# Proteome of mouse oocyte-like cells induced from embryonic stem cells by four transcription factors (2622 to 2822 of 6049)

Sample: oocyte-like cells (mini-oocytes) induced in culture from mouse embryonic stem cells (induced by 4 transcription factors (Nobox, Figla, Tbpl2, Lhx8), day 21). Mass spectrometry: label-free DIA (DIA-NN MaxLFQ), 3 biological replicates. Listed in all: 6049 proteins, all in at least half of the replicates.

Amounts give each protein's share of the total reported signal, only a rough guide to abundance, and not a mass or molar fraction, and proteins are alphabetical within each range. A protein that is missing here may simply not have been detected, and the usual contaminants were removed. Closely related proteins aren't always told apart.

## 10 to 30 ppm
Abca5 (Cholesterol transporter ABCA5) [Q8K448]; Abi1 (Abl interactor 1) [Q8CBW3]; Acsl3 (Fatty acid CoA ligase Acsl3) [Q9CZW4]; Adarb1 (Double-stranded RNA-specific editase 1) [Q91ZS8]; Adprm (Manganese-dependent ADP-ribose/CDP-alcohol diphosphatase) [Q99KS6]; Akt1 (RAC-alpha serine/threonine-protein kinase) [P31750]; Aktip (AKT-interacting protein) [Q64362]; Alkbh5 (RNA demethylase ALKBH5) [Q3TSG4]; Ankzf1 (tRNA endonuclease ANKZF1) [Q80UU1]; Anxa1 (Annexin A1) [P10107]; Arfgap2 (ADP-ribosylation factor GTPase-activating protein 2) [Q99K28]; Arhgdib (Rho GDP-dissociation inhibitor 2) [Q61599]; Asrgl1 (Isoaspartyl peptidase/L-asparaginase) [Q8C0M9]; Atf6b (Cyclic AMP-dependent transcription factor ATF-6 beta) [O35451]; Bcar1 (Breast cancer anti-estrogen resistance protein 1) [Q61140].
Bcas2 (Pre-mRNA-splicing factor SPF27) [Q9D287]; Bccip (BRCA2 and CDKN1A-interacting protein) [Q9CWI3]; Bclaf1 (Bcl-2-associated transcription factor 1) [Q8K019]; Bicd2 (Protein bicaudal D homolog 2) [Q921C5]; Bltp3a (Bridge-like lipid transfer protein family member 3A) [B2KF50]; Bsdc1 (BSD domain-containing protein 1) [Q80Y55]; Bzw2 (eIF5-mimic protein 1) [Q91VK1]; Camk2g (calcium/calmodulin-dependent protein kinase) [A0A2I3BQP6]; Camsap3 (Calmodulin-regulated spectrin-associated protein 3) [Q80VC9]; Cbr4 (3-oxoacyl-[acyl-carrier-protein] reductase) [Q91VT4]; Cbx5 (Chromobox protein homolog 5) [Q61686]; Cd2ap (CD2-associated protein) [Q9JLQ0]; Cd47 (Leukocyte surface antigen CD47) [A0A2R8W6P0]; Cdc23 (Cell division cycle protein 23 homolog) [Q8BGZ4]; Cep350 (Centrosome-associated protein 350) [E9Q309].
Champ1 (Chromosome alignment-maintaining phosphoprotein 1) [Q8K327]; Chd1l (Chromodomain-helicase-DNA-binding protein 1-like) [Q9CXF7]; Chtf18 (Chromosome transmission fidelity protein 18 homolog) [Q8BIW9]; Cisd2 (CDGSH iron-sulfur domain-containing protein 2) [Q9CQB5]; Cnbp (CCHC-type zinc finger nucleic acid binding protein) [P53996]; Cog8 (Conserved oligomeric Golgi complex subunit 8) [Q9JJA2]; Coil (Coilin) [Q5SU73]; Commd9 (COMM domain-containing protein 9) [Q8K2Q0]; Cpox (Oxygen-dependent coproporphyrinogen-III oxidase, mitochondrial) [P36552]; Cpsf4 (Cleavage and polyadenylation specificity factor subunit 4) [Q8BQZ5]; Cyfip2 (Cytoplasmic FMR1-interacting protein 2) [Q5SQX6]; Dbt (Lipoamide acyltransferase component of branched-chain alpha-keto acid dehydrogenase complex, mitochondrial) [P53395]; Dclk2 (Serine/threonine-protein kinase DCLK2) [Q6PGN3]; Ddx21 (Nucleolar RNA helicase 2) [Q9JIK5]; Degs1 (Sphingolipid delta(4)-desaturase DES1) [O09005].
Dgkh (Diacylglycerol kinase eta) [D3YXJ0]; Dhx57 (Putative ATP-dependent RNA helicase DHX57) [Q6P5D3]; Dnajb4 (DnaJ homolog subfamily B member 4) [Q9D832]; Dst (Dystonin) [S4R1P5]; Efcab14 (EF-hand calcium binding domain 14) [Q6PCQ6]; Eif3m (Eukaryotic translation initiation factor 3 subunit M) [Q99JX4]; Elmo1 (Engulfment and cell motility protein 1) [Q8BPU7]; Emd (Emerin) [O08579]; Eps15 (Epidermal growth factor receptor substrate 15) [P42567]; Exoc5 (Exocyst complex component 5) [Q3TPX4]; F8a1 (40-kDa huntingtin-associated protein) [Q00558]; Fbxl18 (F-box and leucine-rich repeat protein 18) [E9PYR1]; Fhip1a (FHF complex subunit HOOK-interacting protein 1A) [Q505K2]; Fkbp8 (Peptidyl-prolyl cis-trans isomerase FKBP8) [O35465]; Fnbp1l (Formin-binding protein 1-like) [E9PUI5].
Gcc2 (GRIP and coiled-coil domain-containing protein 2) [Q8CHG3]; Ggps1 (Geranylgeranyl pyrophosphate synthase) [Q9WTN0]; Gid8 (Glucose-induced degradation protein 8 homolog) [Q9D7M1]; Git2 (GIT ArfGAP 2) [E9PVA6]; Golgb1 (Golgin B1) [E9PVZ8]; Gpr50 (Melatonin-related receptor) [O88495]; Hdgf (Hepatoma-derived growth factor) [P51859]; Hdgfl2 (Hepatoma-derived growth factor-related protein 2) [Q3UMU9]; Hexd (Hexosaminidase D) [Q3U4H6]; Hmg20a (High mobility group protein 20A) [Q9DC33]; Hnrnpul1 (Heterogeneous nuclear ribonucleoprotein U-like protein 1) [Q8VDM6]; Hps5 (BLOC-2 complex member HPS5) [P59438]; Idi1 (Isopentenyl-diphosphate Delta-isomerase 1) [G3XA48]; Katnal1 (Katanin p60 ATPase-containing subunit A-like 1) [Q8K0T4]; Kdm2b (Lysine-specific demethylase 2B) [D3YVU7].
Kif15 (Kinesin-like protein KIF15) [Q6P9L6]; Klc2 (Kinesin light chain) [D3YXZ3]; Kpna1 (Importin subunit alpha-5) [Q60960]; Lclat1 (Lysocardiolipin acyltransferase 1) [Q3UN02]; Lgals9 (Galectin-9) [O08573]; Lims1 (LIM and senescent cell antigen-like-containing domain protein 1) [Q99JW4]; Ltn1 (E3 ubiquitin-protein ligase listerin) [Q6A009]; Mcee (Methylmalonyl CoA epimerase) [A0A0U1RQ27]; Med20 (Mediator of RNA polymerase II transcription subunit 20) [Q9R0X0]; Melk (Maternal embryonic leucine zipper kinase) [Q61846]; Metap1d (Methionine aminopeptidase 1D, mitochondrial) [Q9CPW9]; Micu1 (Calcium uptake protein 1, mitochondrial) [Q8VCX5]; Mlf2 (Myeloid leukemia factor 2) [Q99KX1]; Mlh1 (DNA mismatch repair protein Mlh1) [Q9JK91]; Mphosph10 (U3 small nucleolar ribonucleoprotein protein MPP10) [Q810V0].
Mrm3 (rRNA methyltransferase 3, mitochondrial) [Q5ND52]; Mrpl2 (Large ribosomal subunit protein uL2m) [Q9D773]; Mrps2 (Small ribosomal subunit protein uS2m) [Q924T2]; Mrps30 (Large ribosomal subunit protein mL65) [Q9D0G0]; Mrps34 (Small ribosomal subunit protein mS34) [Q9JIK9]; Mrps35 (Small ribosomal subunit protein mS35) [Q8BJZ4]; Mtco1 (Cytochrome c oxidase subunit 1) [P00397]; Mtdh (Protein LYRIC) [Q80WJ7]; Mtm1 (Myotubularin) [Q9Z2C5]; Mtnap1 (Mitochondrial nucleoid-associated protein 1) [Q6PIX9]; Myl4 (Myosin light chain 4) [P09541]; Myo9a (Unconventional myosin-IXa) [Q8C170]; Naa35 (N-alpha-acetyltransferase 35, NatC auxiliary subunit) [Q6PHQ8]; Ncbp1 (Nuclear cap-binding protein subunit 1) [Q3UYV9]; Nek3 (Serine/threonine-protein kinase Nek3) [Q9R0A5].
Nop14 (Nucleolar protein 14) [Q8R3N1]; Nphp4 (Nephrocystin-4) [P59240]; Nudt2 (Bis(5'-nucleosyl)-tetraphosphatase [asymmetrical]) [P56380]; Nudt3 (Diphosphoinositol polyphosphate phosphohydrolase 1) [Q9JI46]; Nup153 (Nuclear pore complex protein Nup153) [E9Q3G8]; Pacs2 (Phosphofurin acidic cluster sorting protein 2) [Q3V3Q7]; Pals2 (Protein PALS2) [Q9JLB0]; Pdrg1 (p53 and DNA damage-regulated protein 1) [P59048]; Pex7 (Peroxisomal targeting signal 2 receptor) [P97865]; Pigx (GPI alpha-1,4-mannosyltransferase I, stabilizing subunit) [Q99LV7]; Pla2g15 (Lysosomal phospholipase A and acyltransferase) [Q8VEB4]; Plod1 (Procollagen-lysine,2-oxoglutarate 5-dioxygenase 1) [Q9R0E2]; Pmm1 (Phosphomannomutase 1) [O35621]; Pnkp (Bifunctional polynucleotide phosphatase/kinase) [Q9JLV6]; Pnpt1 (Polyribonucleotide nucleotidyltransferase 1, mitochondrial) [Q8K1R3].
Polr2d (DNA-directed RNA polymerase II subunit RPB4) [Q9D7M8]; Ppa1 (Inorganic pyrophosphatase) [Q9D819]; Ppig (Peptidyl-prolyl cis-trans isomerase G) [A2AR02]; Ppp6r1 (Serine/threonine-protein phosphatase 6 regulatory subunit 1) [Q7TSI3]; Prickle1 (Prickle-like protein 1) [Q3U5C7]; Psma3 (Proteasome subunit alpha type-3) [O70435]; Psmb1 (Proteasome subunit beta type-1) [O09061]; Ptk2 (Focal adhesion kinase 1) [A0A5F8MPY3]; Pus10 (tRNA pseudouridine synthase Pus10) [Q9D3U0]; Pxdn (Peroxidasin homolog) [Q3UQ28]; QNG1 (Queuosine 5'-phosphate N-glycosylase/hydrolase) [G3X8U3]; Ranbp10 (Ran-binding protein 10) [Q6VN19]; Rap2c (Ras-related protein Rap-2c) [Q8BU31]; Rexo2 (Oligoribonuclease, mitochondrial) [Q9D8S4]; Rhob (Rho-related GTP-binding protein RhoB) [P62746].
Ric8a (Chaperone Ric-8A) [Q3TIR3]; Rlim (E3 ubiquitin-protein ligase RLIM) [Q9WTV7]; Rmnd1 (Required for meiotic nuclear division protein 1 homolog) [Q8CI78]; Rpe (Ribulose-phosphate 3-epimerase) [Q8VEE0]; Rpl18a (Large ribosomal subunit protein eL20) [P62717]; Rpl5 (Large ribosomal subunit protein uL18) [P47962]; Rragc (Ras-related GTP-binding protein C) [Q99K70]; Scfd2 (Sec1 family domain-containing protein 2) [Q8BTY8]; Sdk1 (Protein sidekick-1) [Q3UH53]; Serbp1 (SERPINE1 mRNA-binding protein 1) [Q9CY58]; Sf1 (Splicing factor 1) [Q64213]; Shroom3 (Protein Shroom3) [Q9QXN0]; Slc15a4 (Solute carrier family 15 member 4) [Q91W98]; Slc25a12 (Electrogenic aspartate/glutamate antiporter SLC25A12, mitochondrial) [Q8BH59]; Slc35e1 (Solute carrier family 35 member E1) [Q8CD26].
Smg8 (Nonsense-mediated mRNA decay factor SMG8) [Q8VE18]; Smpd2 (Sphingomyelin phosphodiesterase 2) [O70572]; Snrpb (Small nuclear ribonucleoprotein-associated protein B) [P27048]; Snx12 (Sorting nexin-12) [O70493]; Spg21 (Maspardin) [Q9CQC8]; Sptlc2 (Serine palmitoyltransferase 2) [P97363]; Srrt (Serrate RNA effector molecule homolog) [Q99MR6]; Stk25 (Serine/threonine-protein kinase 25) [Q9Z2W1]; Strn4 (Striatin-4) [P58404]; Stx2 (Syntaxin-2) [Q00262]; Swi5 (DNA repair protein SWI5 homolog) [Q8K3D3]; Synrg (Synergin gamma) [Q5SV85]; Taf5 (Transcription initiation factor TFIID subunit 5) [Q8C092]; Tbck (TBC domain-containing protein kinase-like protein) [Q8BM85]; Tbl1xr1 (F-box-like/WD repeat-containing protein TBL1XR1) [Q8BHJ5].
Tcn2 (Transcobalamin-2) [O88968]; Tmed4 (Transmembrane emp24 domain-containing protein 4) [Q8R1V4]; Tmod3 (Tropomodulin-3) [Q9JHJ0]; Tmt1a3 (Thiol methyltransferase 1A3) [G3X9G9]; Tmx2 (Thioredoxin-related transmembrane protein 2) [Q9D710]; Trpm7 (Transient receptor potential cation channel subfamily M member 7) [Q923J1]; Ttc33 (Tetratricopeptide repeat protein 33) [Q9D6K7]; Ttc39c (Tetratricopeptide repeat protein 39C) [Q8VE09]; Twf2 (Twinfilin-2) [Q9Z0P5]; Uap1l1 (UDP-N-acetylhexosamine pyrophosphorylase-like protein 1) [Q3TW96]; Ube2i (SUMO-conjugating enzyme UBC9) [P63280]; Ubxn2b (UBX domain-containing protein 2B) [Q0KL01]; Uchl5 (Ubiquitin carboxyl-terminal hydrolase isozyme L5) [Q9WUP7]; Usf1 (Upstream stimulatory factor 1) [Q61069]; Usp12 (Ubiquitin carboxyl-terminal hydrolase 12) [Q9D9M2].
Usp32 (Ubiquitin carboxyl-terminal hydrolase 32) [F8VPZ3]; Usp33 (Ubiquitin carboxyl-terminal hydrolase 33) [Q8R5K2]; Usp34 (Ubiquitin carboxyl-terminal hydrolase 34) [Q6ZQ93]; Usp42 (Ubiquitin carboxyl-terminal hydrolase 42) [B2RQC2]; Uxt (Protein UXT) [Q9WTZ0]; Vps16 (Vacuolar protein sorting-associated protein 16 homolog) [Q920Q4]; Vps8 (Vacuolar protein sorting-associated protein 8 homolog) [Q0P5W1]; Wdr12 (Ribosome biogenesis protein WDR12) [Q9JJA4]; Wdr33 (pre-mRNA 3' end processing protein WDR33) [Q8K4P0]; Wdr41 (WD repeat-containing protein 41) [Q3UDP0]; Wdr62 (WD repeat-containing protein 62) [Q3U3T8]; Wiz (Protein Wiz) [O88286]; Xpnpep1 (Xaa-Pro aminopeptidase 1) [Q3UE92]; Xrn2 (5'-3' exoribonuclease 2) [Q9DBR1]; Ythdc2 (3'-5' RNA helicase YTHDC2) [B2RR83].
Zc2hc1a (Zinc finger C2HC domain-containing protein 1A) [Q8BJH1]; Zfyve26 (Zinc finger FYVE domain-containing protein 26) [Q5DU37]; Znf318 (Zinc finger protein 318) [Q99PP2]; Znf451 (E3 SUMO-protein ligase ZNF451) [Q8C0P7]; Znhit2 (Zinc finger HIT domain-containing protein 2) [Q9QY66]; Zyx (Zyxin) [Q62523].